Ap1m1 – AP-1 complex subunit mu-1 in Mus musculus [P35585] (entries 1 to 189 of 378)

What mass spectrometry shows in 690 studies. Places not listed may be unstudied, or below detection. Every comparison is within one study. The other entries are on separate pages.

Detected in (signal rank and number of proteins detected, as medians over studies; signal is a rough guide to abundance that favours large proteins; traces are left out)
  midbrain | #450 of 5100 (1 study)
  primary neurons | #660 of 9200 (1 study)
  late 2-cell embryo | #510 of 5200 (2 studies, 430 to 580)
  late 1-cell embryo | #530 of 5200 (2 studies, 450 to 600)
  activated B cells | #730 of 7800 (2 studies, 700 to 760)
  forebrain | #730 of 7600 (1 study)
  NSC-34 cells | #690 of 6300 (1 study)
  spleen B cells | #690 of 5900 (2 studies, 660 to 730)
  blood basophils | #560 of 3700 (1 study)
  MII oocytes | #570 of 3800 (4 studies, 450 to 970)
  round spermatids | #730 of 6100 (2 studies, 630 to 820)
  spinal cord macrophages | #860 of 8400 (1 study)
  spermatocytes | #800 of 7000 (1 study)
  MutuDC cells | #800 of 6400 (1 study)
  liver sinusoidal endothelial cells | #810 of 6500 (1 study)
  testis | #740 of 5200 (9 studies, middle half 590 to 1000)
  bEnd.3 cells | #760 of 5300 (2 studies, 360 to 1200)
  B cells | #810 of 6000 (3 studies, 620 to 2700)
  glomeruli | #1000 of 9700 (1 study)
  forebrain excitatory neurons | #740 of 4700 (1 study)
  cultured microglia | #900 of 7000 (1 study)
  cortical cultures (Mus musculus with Human alphaherpesvirus 1) | #690 of 4100 (1 study)
  thalamus | #1000 of 8800 (1 study)
  preosteoclasts | #810 of 5600 (1 study)
  B16 cells | #820 of 5600 (1 study)
  cultured hippocampal neurons | #750 of 4400 (1 study)
  splenic red pulp macrophages | #910 of 6400 (1 study)
  natural killer cells | #760 of 4600 (2 studies)
  kidney glomerulus | #1100 of 8800 (1 study)
  bone marrow inflammatory monocytes | #930 of 6700 (1 study)
  hippocampal neurons | #980 of 7300 (2 studies, 890 to 1100)
  peritoneal macrophages | #960 of 6800 (1 study)
  podocytes | #870 of 5500 (2 studies, 790 to 950)
  dentate gyrus | #810 of 4700 (1 study)
  B16-F10 cells | #1000 of 7400 (1 study)
  germinal vesicle oocytes | #720 of 3800 (2 studies, 520 to 930)
  cortical cultures | #780 of 4200 (1 study)
  AML cells | #920 of 5600 (1 study)
  gonadal adipose tissue | #990 of 6400 (1 study)
  dorsal root ganglion macrophages | #540 of 1900 (1 study)
  blood progenitor cells | #1100 of 8300 (1 study)
  cytotoxic T cells | #1000 of 6600 (5 studies, 840 to 1600)
  cortical astrocytes | #1000 of 6500 (1 study)
  lens fiber cells | #610 of 2300 (1 study)
  cancer-associated fibroblasts | #970 of 5500 (1 study)
  mini-oocytes | #1000 of 6000 (1 study)
  subcutaneous white adipose tissue | #1000 of 6100 (3 studies, 950 to 2100)
  hippocampal graft (Homo sapiens with Mus musculus) | #1200 of 7600 (1 study)
  peripheral nerve | #720 of 2900 (1 study)
  IMG microglial cells | #1200 of 7700 (2 studies, 1000 to 1300)
  N9 microglia | #1100 of 6300 (1 study)
  cerebral cortex | #920 of 4500 (15 studies, middle half 830 to 1100)
  spinal cord neural stem cells | #1000 of 5400 (1 study)
  naive CD8+ T cells | #950 of 4700 (2 studies, 820 to 1100)
  T-cell blasts | #900 of 4100 (1 study)
  embryo head | #1200 of 7400 (1 study)
  alveolar macrophages | #900 of 4000 (1 study)
  embryo | #1000 of 5400 (2 studies, 480 to 1600)
  skin | #1000 of 5100 (2 studies, 65 to 2000)
  thymus | #1300 of 7800 (3 studies, 1000 to 1500)
  synovial fluid cells | #800 of 3100 (1 study)
  large intestine | #1200 of 7300 (1 study)
  nucleus pulposus | #940 of 4300 (1 study)
  CD8+ T cells | #1200 of 6500 (14 studies, middle half 930 to 1500)
  peritoneal mast cells | #1000 of 4700 (1 study)
  lung adenocarcinoma cells | #1100 of 5500 (1 study)
  microglia | #1100 of 5600 (10 studies, middle half 950 to 1700)
  spleen | #1200 of 6300 (12 studies, middle half 960 to 1400)
  lung neutrophils | #930 of 4000 (2 studies, 480 to 1400)
  leukemia stem cells | #1100 of 6100 (2 studies, 990 to 1300)
  muscle stem cells | #1100 of 5900 (2 studies, 670 to 1600)
  Hoxb8-derived neutrophils | #950 of 3900 (1 study)
  peritoneal exudate cells | #1100 of 4700 (1 study)
  brainstem | #1100 of 5000 (2 studies, 820 to 1300)
  prefrontal cortex | #1200 of 5600 (4 studies, 660 to 1600)
  Hoxb8-derived macrophages | #1100 of 5100 (2 studies)
  neural retina | #1200 of 6200 (2 studies, 1100 to 1400)
  brain | #1100 of 5000 (42 studies, middle half 880 to 1400)
  cortical neurons | #1100 of 5200 (8 studies, middle half 890 to 1500)
  cardiac outflow tract | #1300 of 6200 (1 study)
  muscle satellite cells | #830 of 2700 (1 study)
  head | #1200 of 5800 (1 study)
  neural progenitor cells | #1100 of 4600 (2 studies, 1000 to 1200)
  immortalized macrophages | #1100 of 4900 (1 study)
  adipose tissue | #1300 of 6500 (1 study)
  spleen T cells | #940 of 3300 (1 study)
  nucleus accumbens | #980 of 3600 (2 studies, 770 to 1200)
  spermatogonia | #1300 of 5900 (2 studies, 1000 to 1500)
  back skin dermis | #710 of 1900 (1 study)
  dorsal root ganglion | #1500 of 7900 (3 studies, 1100 to 1500)
  lens | #910 of 3100 (2 studies, 750 to 1100)
  glomerular endothelial cells | #1000 of 4000 (1 study)
  CD4+ T cells | #1300 of 6600 (8 studies, middle half 1200 to 1400)
  MIN6 cells | #1200 of 5600 (2 studies, 1200 to 1300)
  γδT17 cells | #1300 of 6100 (1 study)
  lineage-negative bone marrow cells | #1100 of 4000 (1 study)
  BV-2 cells | #1300 of 6000 (5 studies, 1100 to 1600)
  thoracic aorta | #1500 of 7900 (1 study)
  kidney | #1200 of 5100 (26 studies, middle half 1100 to 1300)
  C2C12 cells | #1300 of 6100 (2 studies, 960 to 1600)
  granulosa cells | #960 of 3200 (1 study)
  marginal zone B cells | #1200 of 4900 (1 study)
  splenic marginal zone B cells | #1200 of 4900 (1 study)
  spinal cord | #980 of 3400 (4 studies, 780 to 1800)
  neuroblastoma tumor | #1500 of 8200 (2 studies, 1300 to 1800)
  blood myeloid cells | #1300 of 6000 (1 study)
  cerebellum | #1100 of 4500 (10 studies, middle half 1100 to 1500)
  RAW264.7 cells | #1200 of 5100 (4 studies, 810 to 1600)
  Th17 cells | #1200 of 4600 (2 studies, 1100 to 1300)
  cardiac endothelial cells | #790 of 2100 (1 study)
  lymph node T cells | #1400 of 7000 (1 study)
  MH22a cells | #1400 of 6300 (1 study)
  mixed forebrain culture | #990 of 3300 (1 study)
  bone marrow neutrophils | #1100 of 4000 (3 studies, 520 to 1300)
  T cells | #1200 of 5100 (4 studies, 930 to 1400)
  bone marrow monocytes | #1100 of 4100 (1 study)
  4-cell embryo | #780 of 2000 (3 studies, 560 to 990)
  bone marrow | #1200 of 4400 (4 studies, 450 to 1600)
  frontal cortex | #1300 of 5400 (2 studies, 1100 to 1500)
  pericytes | #1200 of 5000 (1 study)
  astrocytes | #1500 of 6800 (2 studies, 690 to 2200)
  bone marrow pro/pre-B cells | #1100 of 4200 (1 study)
  striatum | #1300 of 5700 (7 studies, 430 to 1600)
  corpus callosum | #1300 of 5100 (2 studies, 1100 to 1500)
  bone marrow-derived macrophages | #1100 of 3600 (13 studies, middle half 920 to 1400)
  AML12 cells | #1200 of 4100 (3 studies, 1100 to 1400)
  neocortex | #1300 of 5100 (1 study)
  pancreatic islets | #1400 of 5900 (5 studies, 960 to 1700)
  8-cell embryo | #800 of 1900 (4 studies, 560 to 940)
  hippocampus | #1200 of 4200 (41 studies, middle half 1000 to 1300)
  hypothalamus | #1300 of 5000 (8 studies, middle half 1200 to 1400)
  mesangial cells | #1100 of 3500 (1 study)
  lung fibroblasts | #1600 of 7100 (1 study)
  Th2 cells | #1600 of 7200 (2 studies, 1400 to 1800)
  cortical neurons (Mus musculus with West Nile virus) | #1300 of 4800 (1 study)
  morula | #1100 of 3300 (3 studies, 650 to 1200)
  tenocytes | #1500 of 6200 (1 study)
  fibroblasts | #1500 of 6400 (2 studies, 1200 to 1800)
  Ba/F3 cells | #1300 of 4900 (3 studies, 1000 to 1500)
  activated splenocytes | #1300 of 5000 (1 study)
  full-grown oocytes | #1100 of 3200 (2 studies, 1000 to 1100)
  brain endothelial cells | #1200 of 3700 (6 studies, 550 to 1200)
  cortical thymic epithelial cells | #1000 of 2900 (1 study)
  lung tumor | #1400 of 5000 (2 studies, 980 to 1700)
  cortex | #1100 of 3400 (4 studies, 750 to 4500)
  embryonic cerebral cortex | #1500 of 6200 (2 studies, 1100 to 1900)
  liver endothelial cells | #1200 of 4100 (1 study)
  anterior presomitic mesoderm | #1700 of 7500 (1 study)
  lung | #1500 of 5700 (19 studies, middle half 1200 to 1700)
  cortico-hippocampal neurons | #1200 of 3800 (1 study)
  iKras PDAC cells | #1400 of 5100 (1 study)
  Neuro-2a cells | #1600 of 6900 (3 studies, 800 to 2200)
  somites | #1700 of 7500 (1 study)
  lung endothelial cells | #590 of 900 (1 study)
  mIMCD-3 cells | #1400 of 5100 (2 studies, 1300 to 1500)
  hematopoietic progenitor cells | #1600 of 6600 (1 study)
  pre-B cells | #1100 of 3000 (2 studies, 1000 to 1200)
  LLC cells | #1500 of 5500 (1 study)
  macrophages | #1500 of 5500 (2 studies, 1200 to 1800)
  calvaria | #1400 of 4600 (1 study)
  retinal progenitor cells | #1400 of 4700 (1 study)
  BMA3.1A7 cells | #1500 of 5500 (1 study)
  spinal cord stem cell cultures | #1400 of 4900 (1 study)
  gonadal white adipocytes | #1800 of 7600 (1 study)
  activated CD4+ T cells | #1400 of 4600 (2 studies, 1400 to 1500)
  kidney (Mus musculus with Mouse kidney parvovirus) | #960 of 2100 (1 study)
  subcutaneous adipose tissue | #1700 of 6200 (2 studies, 1500 to 1800)
  retina | #1400 of 4600 (8 studies, middle half 1300 to 1900)
  oocytes | #1100 of 2800 (6 studies, 390 to 1400)
  skin fibroblasts | #1500 of 5400 (1 study)
  neural stem cells | #1300 of 4000 (3 studies, 1200 to 1900)
  2-cell embryo | #920 of 1800 (2 studies, 840 to 1000)
  Pfa1 cells | #1400 of 4100 (1 study)
  posterior presomitic mesoderm | #1800 of 7400 (1 study)
  kidney tubules | #1700 of 6100 (2 studies)
  bone marrow-derived dendritic cells | #1200 of 2900 (2 studies, 1000 to 1300)
  calvarial osteoblasts | #1500 of 4800 (1 study)
  liver | #1500 of 4800 (81 studies, middle half 1300 to 1600)
  cerebral microvessels | #1000 of 2300 (1 study)
  Hoxb8 progenitor cells | #1500 of 4800 (1 study)
  sciatic nerve | #1600 of 5500 (6 studies, 710 to 2600)
  quadriceps muscle | #1500 of 4700 (2 studies)
  forearm bone | #1800 of 6400 (1 study)
  reprogrammed hepatocytes | #1400 of 3800 (1 study)
  MPC3 cells | #1100 of 2500 (1 study)
  brown adipose tissue | #1500 of 4700 (8 studies, middle half 1300 to 1700)
  osteoclasts | #1300 of 3400 (1 study)
  hippocampal CA pyramidal cell layer | #1400 of 3800 (1 study)
  pancreas | #1900 of 7400 (2 studies, 1000 to 2800)